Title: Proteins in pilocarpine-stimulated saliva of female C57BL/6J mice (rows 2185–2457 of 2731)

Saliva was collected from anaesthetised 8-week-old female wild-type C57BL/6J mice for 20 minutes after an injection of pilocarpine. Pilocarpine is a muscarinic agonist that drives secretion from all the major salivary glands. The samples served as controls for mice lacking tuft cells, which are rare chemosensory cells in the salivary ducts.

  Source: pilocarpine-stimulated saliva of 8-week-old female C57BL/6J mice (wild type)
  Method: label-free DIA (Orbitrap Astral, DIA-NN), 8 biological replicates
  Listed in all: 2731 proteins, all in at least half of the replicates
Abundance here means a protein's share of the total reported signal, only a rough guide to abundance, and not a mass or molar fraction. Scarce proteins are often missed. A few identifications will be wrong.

2185. Smap1 Stromal membrane-associated protein 1 [5.5 ppm, detected in 7 of 8]
2186. Unc45a Protein unc-45 homolog A [5.5 ppm]
2187. Tlcd1 TLC domain-containing protein 1 [5.5 ppm, detected in 6 of 8]
2188. Acot9 Acyl-coenzyme A thioesterase 9, mitochondrial [5.5 ppm]
2189. Pfkfb4 6-phosphofructo-2-kinase/fructose-2,6-bisphosphatase 4 [5.5 ppm]
2190. RTRAF RNA transcription, translation and transport factor protein [5.4 ppm, detected in 7 of 8]
2191. Acad8 Isobutyryl-CoA dehydrogenase, mitochondrial [5.4 ppm, detected in 7 of 8]
2192. Dspp Dentin sialophosphoprotein [5.4 ppm]
2193. Adgrg6 Adhesion G-protein coupled receptor G6 [5.4 ppm]
2194. Decr2 Peroxisomal 2,4-dienoyl-CoA reductase [(3E)-enoyl-CoA-producing] [5.4 ppm]
2195. Q91V76 Ester hydrolase C11orf54 homolog [5.4 ppm, detected in 7 of 8]
2196. Mvd Diphosphomevalonate decarboxylase [5.4 ppm]
2197. Nup93 Nuclear pore complex protein Nup93 [5.4 ppm, detected in 7 of 8]
2198. Siae Sialate O-acetylesterase [5.4 ppm]
2199. Lhpp Phospholysine phosphohistidine inorganic pyrophosphate phosphatase [5.4 ppm, detected in 7 of 8]
2200. Rnase4 Ribonuclease 4 [5.4 ppm, detected in 7 of 8]
2201. Tra2a Transformer-2 protein homolog alpha [5.3 ppm, detected in 6 of 8]
2202. Bag1 BAG family molecular chaperone regulator 1 [5.3 ppm]
2203. Snx6 Sorting nexin-6 [5.3 ppm]
2204. Arfip1 Arfaptin-1 [5.3 ppm]
2205. Bmp1 Bone morphogenetic protein 1 [5.3 ppm, detected in 4 of 8]
2206. Itpr3 Inositol 1,4,5-trisphosphate-gated calcium channel ITPR3 [5.3 ppm, detected in 7 of 8]
2207. Itga6 Integrin alpha-6 [5.3 ppm]
2208. Cfl2 Cofilin-2 [5.3 ppm]
2209. Rbm47 RNA-binding protein 47 [5.3 ppm, detected in 7 of 8]
2210. Inpp1 Inositol polyphosphate 1-phosphatase [5.3 ppm]
2211. Nt5c2 Cytosolic purine 5'-nucleotidase [5.3 ppm, detected in 6 of 8]
2212. Stam2 Signal transducing adapter molecule 2 [5.3 ppm]
2213. Hk2 Hexokinase-2 [5.3 ppm]
2214. Snx5 Sorting nexin-5 [5.3 ppm, detected in 7 of 8]
2215. Nomo1 BOS complex subunit NOMO1 [5.2 ppm]
2216. Elovl1 Very long chain fatty acid elongase 1 [5.2 ppm, detected in 7 of 8]
2217. Apob Apolipoprotein B-100 [5.2 ppm, detected in 7 of 8]
2218. Ppp6r3 Serine/threonine-protein phosphatase 6 regulatory subunit 3 [5.2 ppm, detected in 7 of 8]
2219. Rps24 Small ribosomal subunit protein eS24 [5.2 ppm, detected in 7 of 8]
2220. Ugt1a7 UDP-glucuronosyltransferase 1A7 [5.2 ppm]
2221. Gbe1 1,4-alpha-glucan-branching enzyme [5.2 ppm]
2222. Brcc3 Lys-63-specific deubiquitinase BRCC36 [5.2 ppm]
2223. Hsd11b1 11-beta-hydroxysteroid dehydrogenase 1 [5.2 ppm, detected in 5 of 8]
2224. Appl1 DCC-interacting protein 13-alpha [5.2 ppm, detected in 6 of 8]
2225. Lamb3 Laminin subunit beta-3 [5.2 ppm]
2226. Rpl22l1 Ribosomal protein eL22-like 1 [5.2 ppm, detected in 6 of 8]
2227. Pla2g4f Cytosolic phospholipase A2 zeta [5.2 ppm, detected in 6 of 8]
2228. Pxdn Peroxidasin homolog [5.2 ppm]
2229. Tap1 Antigen peptide transporter 1 [5.1 ppm, detected in 6 of 8]
2230. Ppp4c Serine/threonine-protein phosphatase 4 catalytic subunit [5.1 ppm]
2231. Sec23ip SEC23-interacting protein [5.1 ppm]
2232. Ctbp1 C-terminal-binding protein 1 [5.1 ppm]
2233. Tcerg1 Transcription elongation regulator 1 [5.1 ppm]
2234. Guk1 Guanylate kinase [5.1 ppm]
2235. Itgb4 Integrin beta-4 [5.1 ppm]
2236. Pcnp PEST proteolytic signal-containing nuclear protein [5.1 ppm]
2237. Casp6 Caspase-6 [5.1 ppm, detected in 7 of 8]
2238. Uap1 UDP-N-acetylhexosamine pyrophosphorylase [5.1 ppm, detected in 5 of 8]
2239. Usp9x Ubiquitin carboxyl-terminal hydrolase 9X [5.1 ppm]
2240. Pros1 Vitamin K-dependent protein S [5.1 ppm, detected in 6 of 8]
2241. Rabep2 Rab GTPase-binding effector protein 2 [5.1 ppm]
2242. Nectin4 Nectin-4 [5 ppm, detected in 7 of 8]
2243. Ascc3 Activating signal cointegrator 1 complex subunit 3 [5 ppm, detected in 6 of 8]
2244. Llgl2 LLGL scribble cell polarity complex component 2 [5 ppm, detected in 7 of 8]
2245. F10 Coagulation factor X [5 ppm]
2246. Rap1a Ras-related protein Rap-1A [5 ppm]
2247. Xpnpep2 Xaa-Pro aminopeptidase 2 [5 ppm, detected in 7 of 8]
2248. Vegfa Vascular endothelial growth factor A, long form [5 ppm, detected in 5 of 8]
2249. Nid2 Nidogen-2 [5 ppm]
2250. Ckap5 Cytoskeleton-associated protein 5 [5 ppm, detected in 7 of 8]
2251. Aimp2 Aminoacyl tRNA synthase complex-interacting multifunctional protein 2 [5 ppm]
2252. Gab1 GRB2-associated-binding protein 1 [5 ppm, detected in 7 of 8]
2253. Fstl1 Follistatin-related protein 1 [5 ppm, detected in 7 of 8]
2254. Acin1 Apoptotic chromatin condensation inducer in the nucleus [5 ppm]
2255. Map7d1 MAP7 domain-containing protein 1 [5 ppm, detected in 7 of 8]
2256. Numa1 Nuclear mitotic apparatus protein 1 [5 ppm, detected in 7 of 8]
2257. Mpi Mannose-6-phosphate isomerase [5 ppm]
2258. Slc39a4 Zinc transporter ZIP4 [5 ppm, detected in 6 of 8]
2259. Cyb5b Cytochrome b5 type B [5 ppm, detected in 7 of 8]
2260. Dnajb6 DnaJ homolog subfamily B member 6 [5 ppm]
2261. Ear1 Eosinophil cationic protein 1 [4.9 ppm, detected in 4 of 8]
2262. Igkv5-48 Immunoglobulin kappa variable 5-48 [4.9 ppm, detected in 6 of 8]
2263. Rangap1 Ran GTPase-activating protein 1 [4.9 ppm, detected in 6 of 8]
2264. Ddx21 Nucleolar RNA helicase 2 [4.9 ppm, detected in 7 of 8]
2265. Cdcp3 Putative DMBT1-like protein [4.9 ppm, detected in 7 of 8]
2266. Nae1 NEDD8-activating enzyme E1 regulatory subunit [4.9 ppm]
2267. Dock2 Dedicator of cytokinesis protein 2 [4.9 ppm, detected in 7 of 8]
2268. Aldh1l2 Mitochondrial 10-formyltetrahydrofolate dehydrogenase [4.9 ppm, detected in 6 of 8]
2269. H2ax Histone H2AX [4.9 ppm, detected in 4 of 8]
2270. Chd4 Chromodomain-helicase-DNA-binding protein 4 [4.9 ppm, detected in 7 of 8]
2271. Maoa Amine oxidase [flavin-containing] A [4.9 ppm, detected in 7 of 8]
2272. Ndufb10 NADH dehydrogenase [ubiquinone] 1 beta subcomplex subunit 10 [4.9 ppm, detected in 5 of 8]
2273. Pon3 Serum paraoxonase/lactonase 3 [4.9 ppm, detected in 7 of 8]
2274. Rbm39 RNA-binding protein 39 [4.9 ppm, detected in 7 of 8]
2275. Atxn10 Ataxin-10 [4.9 ppm, detected in 7 of 8]
2276. Tomm40 Mitochondrial import receptor subunit TOM40 homolog [4.8 ppm, detected in 7 of 8]
2277. Igfbp3 Insulin-like growth factor-binding protein 3 [4.8 ppm, detected in 5 of 8]
2278. Arpp19 cAMP-regulated phosphoprotein 19 [4.8 ppm]
2279. Plod3 Multifunctional procollagen lysine hydroxylase and glycosyltransferase LH3 [4.8 ppm]
2280. Sirpa Tyrosine-protein phosphatase non-receptor type substrate 1 [4.8 ppm]
2281. Ctbp2 C-terminal-binding protein 2 [4.8 ppm]
2282. Sytl4 Synaptotagmin-like protein 4 [4.8 ppm, detected in 6 of 8]
2283. Vsnl1 Visinin-like protein 1 [4.8 ppm, detected in 7 of 8]
2284. Kpna6 Importin subunit alpha-7 [4.8 ppm, detected in 7 of 8]
2285. Tom1l2 TOM1-like protein 2 [4.7 ppm, detected in 7 of 8]
2286. Nkpd1 NTPase KAP family P-loop domain-containing protein 1 [4.7 ppm, detected in 6 of 8]
2287. Ngfr Tumor necrosis factor receptor superfamily member 16 [4.7 ppm]
2288. Gna13 Guanine nucleotide-binding protein subunit alpha-13 [4.7 ppm, detected in 7 of 8]
2289. Daam1 Disheveled-associated activator of morphogenesis 1 [4.7 ppm, detected in 5 of 8]
2290. Hibch 3-hydroxyisobutyryl-CoA hydrolase, mitochondrial [4.7 ppm, detected in 7 of 8]
2291. Elmo1 Engulfment and cell motility protein 1 [4.7 ppm, detected in 7 of 8]
2292. Ctnnd1 Catenin delta-1 [4.7 ppm]
2293. Prkag1 5'-AMP-activated protein kinase subunit gamma-1 [4.7 ppm]
2294. Ifit1 Antiviral innate immune response effector IFIT1 [4.7 ppm, detected in 7 of 8]
2295. Pglyrp3 Peptidoglycan recognition protein 3 [4.6 ppm, detected in 6 of 8]
2296. Tppp Tubulin polymerization-promoting protein [4.6 ppm, detected in 7 of 8]
2297. Nmi N-myc-interactor [4.6 ppm, detected in 7 of 8]
2298. Stx8 Syntaxin-8 [4.6 ppm, detected in 7 of 8]
2299. Fuca2 Plasma alpha-L-fucosidase [4.6 ppm, detected in 7 of 8]
2300. Gmpr GMP reductase 1 [4.6 ppm, detected in 5 of 8]
2301. Ilvbl 2-hydroxyacyl-CoA lyase 2 [4.6 ppm, detected in 6 of 8]
2302. Lamc1 Laminin subunit gamma-1 [4.6 ppm]
2303. Lmnb2 Lamin-B2 [4.6 ppm, detected in 7 of 8]
2304. Rprd1b Regulation of nuclear pre-mRNA domain-containing protein 1B [4.6 ppm]
2305. Syk Tyrosine-protein kinase SYK [4.6 ppm, detected in 7 of 8]
2306. Dcun1d1 DCN1-like protein 1 [4.6 ppm]
2307. Atad3a ATPase family AAA domain-containing protein 3A [4.5 ppm, detected in 7 of 8]
2308. Pld1 Phospholipase D1 [4.5 ppm, detected in 7 of 8]
2309. Snx9 Sorting nexin-9 [4.5 ppm, detected in 6 of 8]
2310. Sephs1 Selenide, water dikinase 1 [4.5 ppm, detected in 6 of 8]
2311. Aldh1a7 Aldehyde dehydrogenase, cytosolic 1 [4.5 ppm]
2312. Ubr4 E3 ubiquitin-protein ligase UBR4 [4.5 ppm]
2313. Gla Alpha-galactosidase A [4.5 ppm, detected in 6 of 8]
2314. Eef1e1 Eukaryotic translation elongation factor 1 epsilon-1 [4.5 ppm]
2315. Ppp6c Serine/threonine-protein phosphatase 6 catalytic subunit [4.5 ppm]
2316. Mycbp2 E3 ubiquitin-protein ligase MYCBP2 [4.5 ppm, detected in 7 of 8]
2317. Bak1 Bcl-2 homologous antagonist/killer [4.5 ppm, detected in 7 of 8]
2318. Arhgap25 Rho GTPase-activating protein 25 [4.5 ppm, detected in 7 of 8]
2319. Ptp4a1 Protein tyrosine phosphatase type IVA 1 [4.4 ppm]
2320. Pla2g4e Cytosolic phospholipase A2 epsilon [4.4 ppm, detected in 7 of 8]
2321. Gas6 Growth arrest-specific protein 6 [4.4 ppm, detected in 7 of 8]
2322. Pfn2 Profilin-2 [4.4 ppm, detected in 5 of 8]
2323. Wdr26 WD repeat-containing protein 26 [4.4 ppm, detected in 6 of 8]
2324. Gorasp2 Golgi reassembly-stacking protein 2 [4.4 ppm, detected in 7 of 8]
2325. Rps10 Small ribosomal subunit protein eS10 [4.4 ppm]
2326. Hnrnpul1 Heterogeneous nuclear ribonucleoprotein U-like protein 1 [4.4 ppm]
2327. Znf185 Zinc finger protein 185 [4.4 ppm, detected in 5 of 8]
2328. Ndufb7 NADH dehydrogenase [ubiquinone] 1 beta subcomplex subunit 7 [4.4 ppm, detected in 7 of 8]
2329. Golim4 Golgi integral membrane protein 4 [4.4 ppm]
2330. Pcyt1a/Pcyt1b Choline-phosphate cytidylyltransferase A [4.3 ppm, detected in 7 of 8]
2331. Rap1gap2 Rap1 GTPase-activating protein 2 [4.3 ppm, detected in 7 of 8]
2332. Vkorc1l1 Vitamin K epoxide reductase complex subunit 1-like protein 1 [4.3 ppm, detected in 7 of 8]
2333. Pacs1 Phosphofurin acidic cluster sorting protein 1 [4.3 ppm, detected in 5 of 8]
2334. Esyt3 Extended synaptotagmin-3 [4.3 ppm, detected in 5 of 8]
2335. Exoc4 Exocyst complex component 4 [4.3 ppm, detected in 5 of 8]
2336. Fmnl1 Formin-like protein 1 [4.3 ppm, detected in 6 of 8]
2337. Add3 Gamma-adducin [4.3 ppm]
2338. Cd82 CD82 antigen [4.3 ppm]
2339. Cisd1 CDGSH iron-sulfur domain-containing protein 1 [4.3 ppm]
2340. Napg Gamma-soluble NSF attachment protein [4.3 ppm, detected in 7 of 8]
2341. Ndufb8 NADH dehydrogenase [ubiquinone] 1 beta subcomplex subunit 8, mitochondrial [4.3 ppm, detected in 5 of 8]
2342. Suclg2 Succinate--CoA ligase [GDP-forming] subunit beta, mitochondrial [4.3 ppm]
2343. Nck1 SH2/SH3 adapter protein Nck1 [4.2 ppm, detected in 7 of 8]
2344. Ppm1g Protein phosphatase 1G [4.2 ppm, detected in 7 of 8]
2345. Ptprj Receptor-type tyrosine-protein phosphatase eta [4.2 ppm]
2346. Dok3 Docking protein 3 [4.2 ppm, detected in 7 of 8]
2347. Engase Cytosolic endo-beta-N-acetylglucosaminidase [4.2 ppm, detected in 6 of 8]
2348. Usp15 Ubiquitin carboxyl-terminal hydrolase 15 [4.2 ppm, detected in 7 of 8]
2349. Aifm1 Apoptosis-inducing factor 1, mitochondrial [4.2 ppm]
2350. Commd4 COMM domain-containing protein 4 [4.2 ppm, detected in 4 of 8]
2351. Gapvd1 GTPase-activating protein and VPS9 domain-containing protein 1 [4.2 ppm, detected in 7 of 8]
2352. Aldh4a1 Delta-1-pyrroline-5-carboxylate dehydrogenase, mitochondrial [4.2 ppm, detected in 7 of 8]
2353. Iah1 Isoamyl acetate-hydrolyzing esterase 1 homolog [4.2 ppm, detected in 7 of 8]
2354. Clic6 Chloride intracellular channel protein 6 [4.2 ppm, detected in 7 of 8]
2355. Lpin3 Phosphatidate phosphatase LPIN3 [4.2 ppm]
2356. Ndufa2 NADH dehydrogenase [ubiquinone] 1 alpha subcomplex subunit 2 [4.1 ppm, detected in 4 of 8]
2357. Akr1b7 Aldo-keto reductase family 1 member B7 [4.1 ppm, detected in 7 of 8]
2358. P10404 MLV-related proviral Env polyprotein [4.1 ppm, detected in 7 of 8]
2359. Chchd3 MICOS complex subunit Mic19 [4.1 ppm, detected in 5 of 8]
2360. Pdcd5 Programmed cell death protein 5 [4.1 ppm]
2361. Stim1 Stromal interaction molecule 1 [4.1 ppm, detected in 6 of 8]
2362. Dcps m7GpppX diphosphatase [4.1 ppm, detected in 6 of 8]
2363. Septin11 Septin-11 [4.1 ppm, detected in 7 of 8]
2364. Fscn1 Fascin [4.1 ppm]
2365. Tmem165 Putative divalent cation/proton antiporter TMEM165 [4.1 ppm]
2366. Bcl2l14 Apoptosis facilitator Bcl-2-like protein 14 [4.1 ppm, detected in 6 of 8]
2367. Atp9a Probable phospholipid-transporting ATPase IIA [4 ppm, detected in 7 of 8]
2368. Jpt1 Jupiter microtubule associated homolog 1 [4 ppm]
2369. Wdr45 WD repeat domain phosphoinositide-interacting protein 4 [4 ppm, detected in 7 of 8]
2370. S100a5 Protein S100-A5 [4 ppm, detected in 4 of 8]
2371. Gsdme Gasdermin-E [4 ppm, detected in 6 of 8]
2372. Sf3a3 Splicing factor 3A subunit 3 [4 ppm, detected in 7 of 8]
2373. Dnaja1 DnaJ homolog subfamily A member 1 [4 ppm, detected in 7 of 8]
2374. Sprr2i Small proline-rich protein 2I [4 ppm, detected in 5 of 8]
2375. Bin2 Bridging integrator 2 [4 ppm]
2376. Ppih Peptidyl-prolyl cis-trans isomerase H [4 ppm, detected in 5 of 8]
2377. Ngly1 Peptide-N(4)-(N-acetyl-beta-glucosaminyl)asparagine amidase [4 ppm, detected in 6 of 8]
2378. Arhgap45 Rho GTPase-activating protein 45 [3.9 ppm, detected in 5 of 8]
2379. Snrpa1 U2 small nuclear ribonucleoprotein A' [3.9 ppm]
2380. Igbp1 Immunoglobulin-binding protein 1 [3.9 ppm]
2381. Gpc1 Glypican-1 [3.9 ppm, detected in 7 of 8]
2382. Safb/Safb2 Scaffold attachment factor B1 [3.9 ppm, detected in 6 of 8]
2383. Top1 DNA topoisomerase 1 [3.9 ppm, detected in 7 of 8]
2384. Asrgl1 Isoaspartyl peptidase/L-asparaginase [3.9 ppm]
2385. Csf1r Macrophage colony-stimulating factor 1 receptor [3.9 ppm]
2386. Rras2 Ras-related protein R-Ras2 [3.9 ppm, detected in 6 of 8]
2387. Pram1 PML-RARA-regulated adapter molecule 1 [3.9 ppm, detected in 6 of 8]
2388. P01637 Ig kappa chain V-V region T1 [3.9 ppm, detected in 5 of 8]
2389. Pi16 Peptidase inhibitor 16 [3.9 ppm, detected in 7 of 8]
2390. Trip12 E3 ubiquitin-protein ligase TRIP12 [3.8 ppm, detected in 5 of 8]
2391. Trappc1 Trafficking protein particle complex subunit 1 [3.8 ppm, detected in 7 of 8]
2392. Gys1 Glycogen [starch] synthase, muscle [3.8 ppm]
2393. Lman1l Protein ERGIC-53-like [3.8 ppm, detected in 7 of 8]
2394. Pmpca Mitochondrial-processing peptidase subunit alpha [3.8 ppm, detected in 6 of 8]
2395. Atp1b3 Sodium/potassium-transporting ATPase subunit beta-3 [3.8 ppm, detected in 6 of 8]
2396. Tbc1d10a TBC1 domain family member 10A [3.8 ppm, detected in 5 of 8]
2397. Cystm1 Cysteine-rich and transmembrane domain-containing protein 1 [3.8 ppm, detected in 6 of 8]
2398. Cnot9 CCR4-NOT transcription complex subunit 9 [3.8 ppm, detected in 6 of 8]
2399. Tmem65 Transmembrane protein 65 [3.8 ppm, detected in 4 of 8]
2400. Stfa2 Stefin-2 [3.8 ppm, detected in 5 of 8]
2401. Ap3d1 AP-3 complex subunit delta-1 [3.8 ppm]
2402. Ktn1 Kinectin [3.8 ppm, detected in 6 of 8]
2403. Basp1 Brain acid soluble protein 1 [3.8 ppm]
2404. Stk26 Serine/threonine-protein kinase 26 [3.8 ppm]
2405. Chid1 Chitinase domain-containing protein 1 [3.8 ppm, detected in 7 of 8]
2406. Rrm1 Ribonucleoside-diphosphate reductase large subunit [3.8 ppm, detected in 7 of 8]
2407. Tff1 Trefoil factor 1 [3.8 ppm, detected in 6 of 8]
2408. Cracr2a EF-hand calcium-binding domain-containing protein 4B [3.7 ppm, detected in 5 of 8]
2409. Iars2 Isoleucine--tRNA ligase, mitochondrial [3.7 ppm, detected in 6 of 8]
2410. Zc3h15 Zinc finger CCCH domain-containing protein 15 [3.7 ppm]
2411. Pitrm1 Presequence protease, mitochondrial [3.7 ppm]
2412. Cth Cystathionine gamma-lyase [3.7 ppm, detected in 6 of 8]
2413. Mpzl3 Myelin protein zero-like protein 3 [3.7 ppm, detected in 6 of 8]
2414. Tnpo3 Transportin-3 [3.7 ppm, detected in 7 of 8]
2415. Rab24 Ras-related protein Rab-24 [3.7 ppm, detected in 6 of 8]
2416. Ppp2cb Serine/threonine-protein phosphatase 2A catalytic subunit beta isoform [3.7 ppm, detected in 7 of 8]
2417. Ddx42 ATP-dependent RNA helicase DDX42 [3.7 ppm]
2418. Nadk NAD kinase [3.7 ppm, detected in 6 of 8]
2419. Fam20b Glycosaminoglycan xylosylkinase [3.6 ppm, detected in 4 of 8]
2420. P01796 Ig heavy chain V-III region A4 [3.6 ppm, detected in 5 of 8]
2421. Myo1b Unconventional myosin-Ib [3.6 ppm, detected in 7 of 8]
2422. Stk38 Serine/threonine-protein kinase 38 [3.6 ppm]
2423. Arhgap27 Rho GTPase-activating protein 27 [3.6 ppm, detected in 6 of 8]
2424. Nenf Neudesin [3.6 ppm, detected in 7 of 8]
2425. Egfbp2 Epidermal growth factor-binding protein type B [3.6 ppm, detected in 6 of 8]
2426. Ube3c Ubiquitin-protein ligase E3C [3.6 ppm, detected in 6 of 8]
2427. Gnpda2 Glucosamine-6-phosphate deaminase 2 [3.6 ppm, detected in 6 of 8]
2428. Bax Apoptosis regulator BAX [3.6 ppm, detected in 7 of 8]
2429. Akap7 A-kinase anchor protein 7 isoform alpha [3.6 ppm, detected in 4 of 8]
2430. Tmprss11g Transmembrane protease serine 11G [3.6 ppm]
2431. Nsdhl Sterol-4-alpha-carboxylate 3-dehydrogenase, decarboxylating [3.6 ppm, detected in 6 of 8]
2432. Ubl3 Ubiquitin-like protein 3 [3.5 ppm, detected in 7 of 8]
2433. Nxpe4 NXPE family member 4 [3.5 ppm, detected in 7 of 8]
2434. Slc25a24 Mitochondrial adenyl nucleotide antiporter SLC25A24 [3.5 ppm, detected in 6 of 8]
2435. Rbm14 RNA-binding protein 14 [3.5 ppm, detected in 7 of 8]
2436. Muc1 Mucin-1 [3.5 ppm, detected in 6 of 8]
2437. Serpina3b Serine protease inhibitor A3B [3.5 ppm, detected in 6 of 8]
2438. F13b Coagulation factor XIII B chain [3.5 ppm]
2439. Slc25a13 Electrogenic aspartate/glutamate antiporter SLC25A13, mitochondrial [3.5 ppm, detected in 7 of 8]
2440. Lrrc15 Leucine-rich repeat-containing protein 15 [3.5 ppm, detected in 6 of 8]
2441. Ndufa8 NADH dehydrogenase [ubiquinone] 1 alpha subcomplex subunit 8 [3.5 ppm, detected in 4 of 8]
2442. Sh3glb1 Endophilin-B1 [3.5 ppm, detected in 7 of 8]
2443. Ago1 Protein argonaute-1 [3.5 ppm, detected in 6 of 8]
2444. Luc7l2 Putative RNA-binding protein Luc7-like 2 [3.5 ppm, detected in 6 of 8]
2445. Prnp Major prion protein [3.5 ppm]
2446. Ube3a Ubiquitin-protein ligase E3A [3.5 ppm, detected in 7 of 8]
2447. Snx3 Sorting nexin-3 [3.5 ppm, detected in 5 of 8]
2448. Stxbp6 Syntaxin-binding protein 6 [3.4 ppm, detected in 5 of 8]
2449. Gnpnat1 Glucosamine 6-phosphate N-acetyltransferase [3.4 ppm, detected in 6 of 8]
2450. Hapln4 Hyaluronan and proteoglycan link protein 4 [3.4 ppm, detected in 7 of 8]
2451. Mta2 Metastasis-associated protein MTA2 [3.4 ppm, detected in 6 of 8]
2452. Nrbp1 Nuclear receptor-binding protein [3.4 ppm, detected in 7 of 8]
2453. Atp2a3 Sarcoplasmic/endoplasmic reticulum calcium ATPase 3 [3.4 ppm]
2454. Snx1 Sorting nexin-1 [3.4 ppm]
2455. Ptk6 Protein-tyrosine kinase 6 [3.4 ppm, detected in 6 of 8]
2456. Smpd2 Sphingomyelin phosphodiesterase 2 [3.4 ppm, detected in 5 of 8]
2457. Pccb Propionyl-CoA carboxylase beta chain, mitochondrial [3.4 ppm, detected in 7 of 8]